HOXA5 chromatin immunoprecipitation versus IgG control in mouse lung at ZT7

Lungs from C57BL/6N mice collected at ZT7 were crosslinked with formaldehyde, and chromatin was immunoprecipitated with an anti-HOXA5 antibody or control IgG. HOXA5 is a homeodomain transcription factor important in lung development, and this study identified it as a BMAL1-binding partner. Proteins enriched over IgG are candidate HOXA5 chromatin partners.

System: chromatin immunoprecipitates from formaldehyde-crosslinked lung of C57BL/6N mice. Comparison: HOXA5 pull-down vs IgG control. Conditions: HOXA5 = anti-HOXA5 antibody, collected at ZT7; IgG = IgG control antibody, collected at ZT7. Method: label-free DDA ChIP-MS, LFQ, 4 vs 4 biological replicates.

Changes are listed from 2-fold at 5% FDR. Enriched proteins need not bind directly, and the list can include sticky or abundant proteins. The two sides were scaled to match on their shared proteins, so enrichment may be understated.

Of 2614 proteins compared, 40 were enriched.

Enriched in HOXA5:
- Crocc2, Ciliary rootlet coiled-coil protein 2: 8.8-fold, 4/4 agree, q=0.03
- Hspa1a, Heat shock 70 kDa protein 1A: 5.9-fold, 4/4 agree, q=5e-06
- Nmt1, Glycylpeptide N-tetradecanoyltransferase 1: 2.8-fold, 4/4 agree, q=0.02
- Cgn, Cingulin: 2.4-fold, 4/4 agree, q=0.003

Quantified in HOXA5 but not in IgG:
- Tmt1b, Thiol S-methyltransferase TMT1B: 4/4 replicates
- Znf622, Cytoplasmic 60S subunit biogenesis factor ZNF622: 4/4 replicates
- Ncbp3, Nuclear cap-binding protein subunit 3: 4/4 replicates
- Cttnbp2nl, CTTNBP2 N-terminal-like protein: 4/4 replicates
- Phldb1, Pleckstrin homology-like domain family B member 1: 4/4 replicates
- Pom121, Nuclear envelope pore membrane protein POM 121: 4/4 replicates
- Chmp3, Charged multivesicular body protein 3: 4/4 replicates
- Hoxa5/Hoxb5, Homeobox protein Hox-A5: 4/4 replicates
- Wasl, Actin nucleation-promoting factor WASL: 4/4 replicates
- Chd8, Chromodomain-helicase-DNA-binding protein 8: 4/4 replicates
- Hectd1, E3 ubiquitin-protein ligase HECTD1: 4/4 replicates
- Sirt7, NAD-dependent protein deacetylase sirtuin-7: 4/4 replicates
- Magi1, Membrane-associated guanylate kinase, WW and PDZ domain-containing protein 1: 4/4 replicates
- Rpf2, Ribosome production factor 2 homolog: 4/4 replicates
- Scn7a, Sodium channel protein type 7 subunit alpha: 4/4 replicates
- Ace, Angiotensin-converting enzyme: 4/4 replicates
- Meaf6, Chromatin modification-related protein MEAF6: 4/4 replicates
- Vwa1, von Willebrand factor A domain-containing protein 1: 4/4 replicates
- Erbin, Erbin: 4/4 replicates
- Cxadr, Coxsackievirus and adenovirus receptor homolog: 4/4 replicates
- Ahcyl1, S-adenosylhomocysteine hydrolase-like protein 1: 4/4 replicates
- Mov10, Putative helicase MOV-10: 4/4 replicates
- Chmp1a, Charged multivesicular body protein 1a: 4/4 replicates
- Arl14ep, ARL14 effector protein: 4/4 replicates
- Rbm42, RNA-binding protein 42: 4/4 replicates
- Rangap1, Ran GTPase-activating protein 1: 4/4 replicates
- Tcea3, Transcription elongation factor A protein 3: 4/4 replicates
- Prdm2, PR domain zinc finger protein 2: 4/4 replicates
- Znf276, Zinc finger protein 276: 4/4 replicates
- Luzp1, Leucine zipper protein 1: 4/4 replicates
- Wdr48, WD repeat-containing protein 48: 4/4 replicates
- Ercc4, DNA repair endonuclease XPF: 4/4 replicates
- Tlk2/Tlk1, Serine/threonine-protein kinase tousled-like 2: 4/4 replicates
- Sec24b, SEC24 homolog B, COPII coat complex component: 4/4 replicates
- Sardh, Sarcosine dehydrogenase, mitochondrial: 4/4 replicates
- Cps1, Carbamoyl-phosphate synthase [ammonia], mitochondrial: 4/4 replicates

HOXA5 was absent from the IgG control, but its peptides cannot be fully told apart from those of the closely related HOXB5. Chromatin regulators such as CHD8 and SIRT7 are among the enriched proteins, alongside junction and cytoskeletal proteins (cingulin, MAGI1, PHLDB1) that may reflect carry-over from the crude preparation.